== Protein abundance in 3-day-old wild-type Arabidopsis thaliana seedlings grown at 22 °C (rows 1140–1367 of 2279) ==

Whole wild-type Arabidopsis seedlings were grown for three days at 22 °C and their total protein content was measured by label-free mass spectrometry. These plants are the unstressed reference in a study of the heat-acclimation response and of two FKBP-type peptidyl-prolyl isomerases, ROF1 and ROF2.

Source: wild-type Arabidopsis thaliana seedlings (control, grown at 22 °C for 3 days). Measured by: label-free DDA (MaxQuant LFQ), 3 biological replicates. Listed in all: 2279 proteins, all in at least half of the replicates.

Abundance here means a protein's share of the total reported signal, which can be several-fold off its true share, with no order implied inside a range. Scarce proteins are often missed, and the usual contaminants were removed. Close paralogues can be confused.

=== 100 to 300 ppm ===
{"gene": "AKR4C8", "description": "Aldo-keto reductase family 4 member C8"}
{"gene": "At1g29350", "description": "RNA polymerase II degradation factor-like protein (DUF1296)"}
{"gene": "At2g22230", "description": "3-hydroxyacyl-[acyl-carrier-protein] dehydratase"}
{"gene": "At3g15280", "description": "AT3g15280/K7L4_8"}
{"gene": "At5g08180", "description": "H/ACA ribonucleoprotein complex subunit 2-like protein"}
{"gene": "At5g38660/MBB18_21", "description": "Uncharacterized protein At5g38660/MBB18_21"}
{"gene": "At5g63680", "description": "Pyruvate kinase"}
{"gene": "At5g66090", "description": "Cell wall integrity/stress response component"}
{"gene": "BAG7", "description": "BAG family molecular chaperone regulator 7"}
{"gene": "BGLU22", "description": "Beta-glucosidase 22"}
{"gene": "CXE12", "description": "Probable carboxylesterase 12"}
{"gene": "DJA6", "description": "Chaperone protein dnaJ A6, chloroplastic"}
{"gene": "EMB86", "description": "Alanine--tRNA ligase, chloroplastic/mitochondrial"}
{"gene": "F18E5.200", "description": "AT4g21580/F18E5_200"}
{"gene": "F22D16.19", "description": "F22D16.19 protein"}
{"gene": "FER4", "description": "Ferritin-4, chloroplastic"}
{"gene": "FOLD2", "description": "Bifunctional protein FolD 2"}
{"gene": "FTRC", "description": "Ferredoxin-thioredoxin reductase catalytic chain, chloroplastic"}
{"gene": "GATA", "description": "Glutamyl-tRNA(Gln) amidotransferase subunit A, chloroplastic/mitochondrial"}
{"gene": "MTHFR2", "description": "Methylenetetrahydrofolate reductase (NADH) 2"}
{"gene": "OEP161", "description": "Outer envelope pore protein 16-1, chloroplastic"}
{"gene": "PDIL2-3", "description": "Protein disulfide-isomerase 2-3"}
{"gene": "PSAT2", "description": "Phosphoserine aminotransferase 2, chloroplastic"}
{"gene": "PYRB", "description": "Aspartate carbamoyltransferase, chloroplastic"}
{"gene": "RABE1C", "description": "Ras-related protein RABE1c"}
{"gene": "RH6", "description": "DEAD-box ATP-dependent RNA helicase 6"}
{"gene": "TOM9-2", "description": "Mitochondrial import receptor subunit TOM9-2"}
{"gene": "TUBB6", "description": "Tubulin beta-6 chain"}
{"gene": "VCS", "description": "Enhancer of mRNA-decapping protein 4"}

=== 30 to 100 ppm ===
{"symbol": "ABCI7", "protein": "Protein ABCI7, chloroplastic"}
{"symbol": "ACC1", "protein": "Acetyl-CoA carboxylase 1"}
{"symbol": "ACLA-1", "protein": "ATP-citrate synthase alpha chain protein 1"}
{"symbol": "ACO2", "protein": "Aconitate hydratase 2, mitochondrial"}
{"symbol": "AGD9", "protein": "Probable ADP-ribosylation factor GTPase-activating protein AGD9"}
{"symbol": "AIM1", "protein": "Peroxisomal fatty acid beta-oxidation multifunctional protein AIM1"}
{"symbol": "AKR2B", "protein": "Ankyrin repeat domain-containing protein 2B"}
{"symbol": "ALDH12A1", "protein": "Delta-1-pyrroline-5-carboxylate dehydrogenase 12A1, mitochondrial"}
{"symbol": "ALDH3F1", "protein": "Aldehyde dehydrogenase family 3 member F1"}
{"symbol": "APG", "protein": "GDSL esterase/lipase APG"}
{"symbol": "APP1", "protein": "Aminopeptidase P1"}
{"symbol": "At1g01080", "protein": "At1g01080/T25K16_7"}
{"symbol": "At1g02150", "protein": "Pentatricopeptide repeat-containing protein At1g02150"}
{"symbol": "At1g10590", "protein": "At1g10590/F20B24_1"}
{"symbol": "At1g17220", "protein": "Translation initiation factor IF-2, chloroplastic"}
{"symbol": "At1g18270", "protein": "Ketose-bisphosphate aldolase class-II family protein"}
{"symbol": "At1g24050", "protein": "At1g24050/T23E23_11"}
{"symbol": "At1g33810", "protein": "Zinc finger/BTB domain protein"}
{"symbol": "At1g48610", "protein": "Putative DNA-binding protein At1g48610"}
{"symbol": "At1g62020", "protein": "Coatomer subunit alpha-1"}
{"symbol": "At1g63660", "protein": "GMP synthase [glutamine-hydrolyzing]"}
{"symbol": "At1g74260", "protein": "Probable phosphoribosylformylglycinamidine synthase, chloroplastic/mitochondrial"}
{"symbol": "At1g78850", "protein": "EP1-like glycoprotein 3"}
{"symbol": "At2g02050", "protein": "NADH dehydrogenase [ubiquinone] 1 beta subcomplex subunit 7"}
{"symbol": "At2g19940", "protein": "Probable N-acetyl-gamma-glutamyl-phosphate reductase, chloroplastic"}
{"symbol": "At2g21250", "protein": "NAD(P)-linked oxidoreductase superfamily protein"}
{"symbol": "At2g25970", "protein": "F17H15.1/F17H15.1"}
{"symbol": "At2g30620", "protein": "Histone H1.2"}
{"symbol": "At2g34460", "protein": "Uncharacterized protein At2g34460, chloroplastic"}
{"symbol": "At2g35010", "protein": "Thioredoxin O1, mitochondrial"}
{"symbol": "At2g44310", "protein": "Calcium-binding EF-hand family protein"}
{"symbol": "At3g12800", "protein": "Peroxisomal 2,4-dienoyl-CoA reductase [(3E)-enoyl-CoA-producing]"}
{"symbol": "At3g23600", "protein": "Alpha/beta-Hydrolases superfamily protein"}
{"symbol": "At3g61870", "protein": "Plant/protein"}
{"symbol": "At4g13780", "protein": "Methionine--tRNA ligase, cytoplasmic"}
{"symbol": "At4g17830", "protein": "Acetylornithine deacetylase"}
{"symbol": "At4g19880", "protein": "Glutathione S-transferase family protein"}
{"symbol": "At4g33760", "protein": "Aspartate--tRNA ligase, chloroplastic/mitochondrial"}
{"symbol": "At4g39680", "protein": "SAP domain-containing protein"}
{"symbol": "At5g07830", "protein": "Heparanase-like protein 1"}
{"symbol": "At5g08300", "protein": "Succinate--CoA ligase [ADP-forming] subunit alpha-1, mitochondrial"}
{"symbol": "At5g08530", "protein": "NADH dehydrogenase [ubiquinone] flavoprotein 1, mitochondrial"}
{"symbol": "At5g12950", "protein": "Proline-tRNA ligase (DUF1680)"}
{"symbol": "At5g16590", "protein": "Probable inactive receptor kinase At5g16590"}
{"symbol": "At5g19440", "protein": "At5g19440"}
{"symbol": "At5g20160", "protein": "AT5g20160/F5O24_50"}
{"symbol": "At5g26710", "protein": "Glutamate--tRNA ligase, cytoplasmic"}
{"symbol": "At5g36230", "protein": "ARM repeat superfamily protein"}
{"symbol": "At5g44310", "protein": "Late embryogenesis abundant protein (LEA) family protein"}
{"symbol": "At5g51010", "protein": "Rubredoxin-like superfamily protein"}
{"symbol": "BCAT2", "protein": "Branched-chain-amino-acid aminotransferase 2, chloroplastic"}
{"symbol": "BGAL1", "protein": "Beta-galactosidase 1"}
{"symbol": "BGAL4", "protein": "Beta-galactosidase 4"}
{"symbol": "BIP1", "protein": "Heat shock 70 kDa protein BIP1"}
{"symbol": "BOB1", "protein": "Protein BOBBER 1"}
{"symbol": "CAP1", "protein": "Cyclase-associated protein 1"}
{"symbol": "CBBY", "protein": "CBBY-like protein"}
{"symbol": "CBR1", "protein": "NADH--cytochrome b5 reductase 1"}
{"symbol": "CBSCBS2", "protein": "SNF1-related protein kinase regulatory subunit gamma-1-like"}
{"symbol": "CDSP32", "protein": "Thioredoxin-like protein CDSP32, chloroplastic"}
{"symbol": "CHC1", "protein": "Clathrin heavy chain 1"}
{"symbol": "CINV1", "protein": "Alkaline/neutral invertase CINV1"}
{"symbol": "CRL1", "protein": "NAD(P)-binding Rossmann-fold superfamily protein"}
{"symbol": "CSD2", "protein": "Superoxide dismutase [Cu-Zn] 2, chloroplastic"}
{"symbol": "CXE5", "protein": "Probable carboxylesterase 5"}
{"symbol": "CYP20-1", "protein": "Peptidyl-prolyl cis-trans isomerase CYP20-1"}
{"symbol": "CYP73A5", "protein": "Trans-cinnamate 4-monooxygenase"}
{"symbol": "CYTC-2", "protein": "Cytochrome c-2"}
{"symbol": "DAPF", "protein": "Diaminopimelate epimerase, chloroplastic"}
{"symbol": "DBP", "protein": "Remorin"}
{"symbol": "DDI1", "protein": "Protein DNA-DAMAGE INDUCIBLE 1"}
{"symbol": "DHAR2", "protein": "Glutathione S-transferase DHAR2"}
{"symbol": "DIT1", "protein": "Dicarboxylate transporter 1, chloroplastic"}
{"symbol": "DSK2A", "protein": "Ubiquitin domain-containing protein DSK2a"}
{"symbol": "E1-BETA-2/PDH-E1 BETA", "protein": "Pyruvate dehydrogenase E1 component subunit beta-3, chloroplastic"}
{"symbol": "EBM", "protein": "Mannosylglycoprotein endo-beta-mannosidase"}
{"symbol": "EIF4A3", "protein": "Eukaryotic initiation factor 4A-III homolog"}
{"symbol": "ELF5A-3", "protein": "Eukaryotic translation initiation factor 5A-3"}
{"symbol": "EMB2360", "protein": "Glutathione reductase, chloroplastic"}
{"symbol": "EMB2761", "protein": "Threonine--tRNA ligase, chloroplastic/mitochondrial 2"}
{"symbol": "EMB3147", "protein": "EMBRYO DEFECTIVE 3147"}
{"symbol": "ENH1", "protein": "Rubredoxin family protein"}
{"symbol": "ERD15", "protein": "Protein EARLY RESPONSIVE TO DEHYDRATION 15"}
{"symbol": "EXL2/EXL4", "protein": "Protein EXORDIUM-like 2"}
{"symbol": "F24D7.19", "protein": "At1g63610"}
{"symbol": "F24G16.50", "protein": "Uncharacterized protein F24G16.50"}
{"symbol": "F4P12_260", "protein": "Tetratricopeptide repeat (TPR)-like superfamily protein"}
{"symbol": "FAP1", "protein": "Fatty-acid-binding protein 1"}
{"symbol": "FIB2/FIB1", "protein": "rRNA 2'-O-methyltransferase fibrillarin 2"}
{"symbol": "FKBP12", "protein": "Peptidyl-prolyl cis-trans isomerase FKBP12"}
{"symbol": "FKBP15-1", "protein": "Peptidyl-prolyl cis-trans isomerase FKBP15-1"}
{"symbol": "FKBP16-3", "protein": "Peptidyl-prolyl cis-trans isomerase FKBP16-3, chloroplastic"}
{"symbol": "FLA9", "protein": "Fasciclin-like arabinogalactan protein 9"}
{"symbol": "FSD3", "protein": "Superoxide dismutase [Fe] 3, chloroplastic"}
{"symbol": "FTSH1", "protein": "ATP-dependent zinc metalloprotease FTSH 1, chloroplastic"}
{"symbol": "FTSZ1", "protein": "Cell division protein FtsZ homolog 1, chloroplastic"}
{"symbol": "FTSZ2-1", "protein": "Cell division protein FtsZ homolog 2-1, chloroplastic"}
{"symbol": "G6PD1", "protein": "Glucose-6-phosphate 1-dehydrogenase 1, chloroplastic"}
{"symbol": "GAL1", "protein": "Galactokinase"}
{"symbol": "GASA1", "protein": "Gibberellin-regulated protein 1"}
{"symbol": "GATB", "protein": "Glutamyl-tRNA(Gln) amidotransferase subunit B, chloroplastic/mitochondrial"}
{"symbol": "GDH1", "protein": "Glutamate dehydrogenase 1"}
{"symbol": "GEP", "protein": "Probable glutamyl endopeptidase, chloroplastic"}
{"symbol": "GRXS12", "protein": "Monothiol glutaredoxin-S12, chloroplastic"}
{"symbol": "GSTT1", "protein": "Glutathione S-transferase T1"}
{"symbol": "GYRA", "protein": "DNA gyrase subunit A, chloroplastic/mitochondrial"}
{"symbol": "HEXO3", "protein": "Beta-hexosaminidase 3"}
{"symbol": "HIR3", "protein": "Hypersensitive-induced response protein 3"}
{"symbol": "HO1", "protein": "Heme oxygenase 1, chloroplastic"}
{"symbol": "HOP3", "protein": "Hsp70-Hsp90 organizing protein 3"}
{"symbol": "HP30-2", "protein": "Chloroplastic import inner membrane translocase subunit HP30-2"}
{"symbol": "HXK1", "protein": "Hexokinase-1"}
{"symbol": "IDH5", "protein": "Isocitrate dehydrogenase [NAD] catalytic subunit 5, mitochondrial"}
{"symbol": "IMPA1", "protein": "Importin subunit alpha-1"}
{"symbol": "IVD", "protein": "Isovaleryl-CoA dehydrogenase, mitochondrial"}
{"symbol": "JAL35", "protein": "Jacalin-related lectin 35"}
{"symbol": "KIN2", "protein": "Stress-induced protein KIN2"}
{"symbol": "KPNB1", "protein": "Importin subunit beta-1"}
{"symbol": "KTI4", "protein": "Kunitz trypsin inhibitor 4"}
{"symbol": "KTI5", "protein": "Kunitz trypsin inhibitor 5"}
{"symbol": "LACS7", "protein": "Long chain acyl-CoA synthetase 7, peroxisomal"}
{"symbol": "LEC", "protein": "Lectin-like protein LEC"}
{"symbol": "LTD", "protein": "Protein LHCP TRANSLOCATION DEFECT"}
{"symbol": "LTPG1", "protein": "Non-specific lipid transfer protein GPI-anchored 1"}
{"symbol": "LYSA1", "protein": "Diaminopimelate decarboxylase 1, chloroplastic"}
{"symbol": "MAGO", "protein": "Protein mago nashi homolog"}
{"symbol": "MBD10", "protein": "Methyl-CpG-binding domain-containing protein 10"}
{"symbol": "MDH2", "protein": "Malate dehydrogenase 2, cytoplasmic"}
{"symbol": "MIRO1", "protein": "Mitochondrial Rho GTPase 1"}
{"symbol": "MJC20.7", "protein": "Metal-dependent protein hydrolase"}
{"symbol": "MMT1", "protein": "Methionine S-methyltransferase"}
{"symbol": "MORF2", "protein": "Multiple organellar RNA editing factor 2, chloroplastic"}
{"symbol": "MRH10.6", "protein": "Nuclear transport factor 2 (NTF2) family protein with RNA binding (RRM-RBD-RNP motifs) domain-containing protein"}
{"symbol": "MUR1", "protein": "GDP-mannose 4,6 dehydratase 2"}
{"symbol": "MVP1", "protein": "Inactive GDSL esterase/lipase-like protein 25"}
{"symbol": "NAD9", "protein": "NADH dehydrogenase [ubiquinone] iron-sulfur protein 3"}
{"symbol": "NIT2", "protein": "Nitrilase 2"}
{"symbol": "NMT1", "protein": "Glycylpeptide N-tetradecanoyltransferase 1"}
{"symbol": "NTF2", "protein": "Nuclear transport factor 2"}
{"symbol": "OHP2", "protein": "Light-harvesting complex-like protein OHP2, chloroplastic"}
{"symbol": "ORP3C", "protein": "Oxysterol-binding protein-related protein 3C"}
{"symbol": "OST48", "protein": "Dolichyl-diphosphooligosaccharide--protein glycosyltransferase 48 kDa subunit"}
{"symbol": "PAA1", "protein": "Proteasome subunit alpha type-6-A"}
{"symbol": "PAE7", "protein": "Pectin acetylesterase 7"}
{"symbol": "PBC1", "protein": "Proteasome subunit beta type-3-A"}
{"symbol": "PBD1", "protein": "Proteasome subunit beta type-2-A"}
{"symbol": "PER21", "protein": "Peroxidase 21"}
{"symbol": "PER32", "protein": "Peroxidase 32"}
{"symbol": "PEX11D", "protein": "Peroxisomal membrane protein 11D"}
{"symbol": "PEX14", "protein": "Peroxisomal membrane protein PEX14"}
{"symbol": "PLSP1", "protein": "Chloroplast processing peptidase"}
{"symbol": "PMD2", "protein": "Peroxisomal and mitochondrial division factor 2"}
{"symbol": "PNSL5", "protein": "Photosynthetic NDH subunit of lumenal location 5, chloroplastic"}
{"symbol": "PPL1", "protein": "PsbP-like protein 1, chloroplastic"}
{"symbol": "PRS4", "protein": "Ribose-phosphate pyrophosphokinase 4"}
{"symbol": "PTAC10", "protein": "Protein PLASTID TRANSCRIPTIONALLY ACTIVE 10"}
{"symbol": "PXG5", "protein": "Probable peroxygenase 5"}
{"symbol": "QCR6-1", "protein": "Cytochrome b-c1 complex subunit 6-1, mitochondrial"}
{"symbol": "RABA4A/RABA4C", "protein": "Ras-related protein RABA4a"}
{"symbol": "RABC1", "protein": "Ras-related protein RABC1"}
{"symbol": "RANBP1B", "protein": "Ran-binding protein 1 homolog b"}
{"symbol": "RANBP1C", "protein": "Ran-binding protein 1 homolog c"}
{"symbol": "RBG2", "protein": "Glycine-rich RNA-binding protein 2, mitochondrial"}
{"symbol": "RBP47A", "protein": "Polyadenylate-binding protein RBP47A"}
{"symbol": "RGGA", "protein": "RGG repeats nuclear RNA binding protein A"}
{"symbol": "RPL10AB", "protein": "Large ribosomal subunit protein uL1y"}
{"symbol": "RPL13AD", "protein": "Large ribosomal subunit protein uL13w"}
{"symbol": "rpl20", "protein": "Large ribosomal subunit protein bL20c"}
{"symbol": "RPL37A/RPL37C/RPL37B", "protein": "Large ribosomal subunit protein eL37z"}
{"symbol": "RPN9B", "protein": "26S proteasome non-ATPase regulatory subunit 13 homolog B"}
{"symbol": "RPP2D", "protein": "Large ribosomal subunit protein P2w"}
{"symbol": "rps18", "protein": "Small ribosomal subunit protein bS18c"}
{"symbol": "RPS31", "protein": "Small ribosomal subunit protein bTHXc"}
{"symbol": "RPS7B", "protein": "Small ribosomal subunit protein eS7y"}
{"symbol": "RTNLB1", "protein": "Reticulon-like protein B1"}
{"symbol": "SHM2", "protein": "Serine hydroxymethyltransferase 2, mitochondrial"}
{"symbol": "SKP1A", "protein": "SKP1-like protein 1A"}
{"symbol": "SLP1", "protein": "SPFH/Band 7/PHB domain-containing membrane-associated protein family"}
{"symbol": "SOX", "protein": "Sulfite oxidase"}
{"symbol": "SPI-1", "protein": "At1g71950"}
{"symbol": "SQD1", "protein": "UDP-sulfoquinovose synthase, chloroplastic"}
{"symbol": "SSL9", "protein": "Protein STRICTOSIDINE SYNTHASE-LIKE 9"}
{"symbol": "STR11", "protein": "Rhodanese-like domain-containing protein 11, chloroplastic"}
{"symbol": "SUFE1", "protein": "SufE-like protein 1, chloroplastic/mitochondrial"}
{"symbol": "SYNC1", "protein": "Asparagine--tRNA ligase, cytoplasmic 1"}
{"symbol": "SYT1", "protein": "Synaptotagmin-1"}
{"symbol": "T24C20_20", "protein": "AT3G48140 protein"}
{"symbol": "T8P21.12", "protein": "Uncharacterized protein At2g37970"}
{"symbol": "THA1", "protein": "Low-specificity L-threonine aldolase 1"}
{"symbol": "TIF3D1", "protein": "Eukaryotic translation initiation factor 3 subunit D"}
{"symbol": "TIF3K1", "protein": "Eukaryotic translation initiation factor 3 subunit K"}
{"symbol": "TIM9", "protein": "Mitochondrial import inner membrane translocase subunit TIM9"}
{"symbol": "TKL-2", "protein": "Transketolase-2, chloroplastic"}
{"symbol": "TMN9", "protein": "Transmembrane 9 superfamily member 9"}
{"symbol": "TSBTYPE2", "protein": "tryptophan synthase"}
{"symbol": "UMK3", "protein": "UMP-CMP kinase 3"}
{"symbol": "VHA-d2", "protein": "V-type proton ATPase subunit d2"}
{"symbol": "VHA-G2", "protein": "V-type proton ATPase subunit G2"}
{"symbol": "ZDS1", "protein": "Zeta-carotene desaturase, chloroplastic/chromoplastic"}